== Salmo salar LOC100380864 (KH domain-containing, RNA-binding, signal transduction-associated protein 1 isoform X1) [A0A1S3SNT4] ==

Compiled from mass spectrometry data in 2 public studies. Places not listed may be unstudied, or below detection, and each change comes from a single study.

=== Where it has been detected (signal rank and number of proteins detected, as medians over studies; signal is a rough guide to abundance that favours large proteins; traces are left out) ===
- pituitary gland; no. 190 of 9400 (1 study)
- cerebellum; no. 250 of 9300 (1 study)
- telencephalon; no. 480 of 9700 (1 study)
- optic tectum; no. 540 of 9400 (1 study)
- medulla oblongata; no. 900 of 9100 (1 study)
- skin mucus; no. 450 of 860 (1 study)